Staphylococcus aureus nfrA, NADPH-dependent oxidoreductase

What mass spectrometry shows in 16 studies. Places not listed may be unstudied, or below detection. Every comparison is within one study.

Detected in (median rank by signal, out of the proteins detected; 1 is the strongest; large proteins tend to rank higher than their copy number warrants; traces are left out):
cultured cells; no. 720 of 1500 (14 studies, middle half 540 to 900)

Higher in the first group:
Stk1 (pknB) disruption vs control sdrE disruption — Staphylococcus aureus USA300 JE2 transposon mutants grown overnight in Todd Hewitt broth — 1.5× (n=4)
ciprofloxacin-resistant vs ciprofloxacin-sensitive strain, both in TSB medium — ciprofloxacin-resistant Staphylococcus aureus (strain NCTC 8325 background) vs ciprofloxacin-sensitive Staphylococcus aureus (strain NCTC 8325 background) — 1.8× (n=3)
3.13 µM I16 vs DMSO, exponential phase — Staphylococcus aureus NCTC 8325 cultures in exponential growth phase — 1.8× (n=3)
3.13 µM I16 vs DMSO, stationary phase — Staphylococcus aureus NCTC 8325 cultures in stationary growth phase — 1.6× (n=3)
16 h vs 3 h of growth — cells of Staphylococcus aureus USA300 LAC grown in TSB — 1.6× (n=4)
16 h vs 3 h of growth — secreted proteins from Staphylococcus aureus USA300 LAC cultures grown in TSB — 1.6× (n=4)

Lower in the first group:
monensin-resistant mutant 2 vs susceptible parent strain — Staphylococcus aureus USA300 JE2 strains grown in Mueller-Hinton broth — 1.6× (n=2)
monensin-resistant mutant 3 vs susceptible parent strain — Staphylococcus aureus USA300 JE2 strains grown in Mueller-Hinton broth — 1.4× (n=2)
monensin-resistant mutant 4 vs susceptible parent strain — Staphylococcus aureus USA300 JE2 strains grown in Mueller-Hinton broth — 1.7× (n=2)
6 µM L15 (5 h) vs DMSO — Staphylococcus aureus USA300 Lac (JE2) cells — 3.6× (n=4)
growth in milk vs growth on BHI — Staphylococcus aureus JE2 (MRSA) cultures grown on agar — 1.7× (n=5)